Title: La ribonucleoprotein domain family member 1 (LARP1) in Chlorocebus sabaeus [A0A0D9REI2]

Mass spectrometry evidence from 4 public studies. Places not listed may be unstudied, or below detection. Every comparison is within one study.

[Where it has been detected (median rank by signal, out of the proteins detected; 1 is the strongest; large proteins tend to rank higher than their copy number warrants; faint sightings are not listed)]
• Vero E6 cells [#670 of 5100 (2 studies, 410 to 930)]
• Vero E6 cells (Chlorocebus sabaeus with Severe acute respiratory syndrome coronavirus 2) [#970 of 4400 (3 studies, 320 to 1900)]
• COS-7 cells [#1600 of 7900 (1 study)]